## Zea mays ZEAMMB73_Zm00001d028562, Fructose-1,6-bisphosphatase [A0A1D6JXJ7]

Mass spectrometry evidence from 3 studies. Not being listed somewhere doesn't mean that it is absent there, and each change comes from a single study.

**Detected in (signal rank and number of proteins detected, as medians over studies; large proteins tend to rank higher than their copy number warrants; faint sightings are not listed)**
leaf (Zea mays with Bipolaris maydis) [#350 of 680 (1 study)]
leaf [#830 of 1500 (1 study)]

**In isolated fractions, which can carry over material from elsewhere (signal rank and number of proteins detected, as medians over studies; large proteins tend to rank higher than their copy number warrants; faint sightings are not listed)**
leaf, depleted of abundant proteins [#70 of 2100 (1 study)]

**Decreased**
RuBisCO-depleted leaf extracts of maize inbred B73 | drought (10 days) vs well-watered, in inbred B73 | 2.5× (n=3)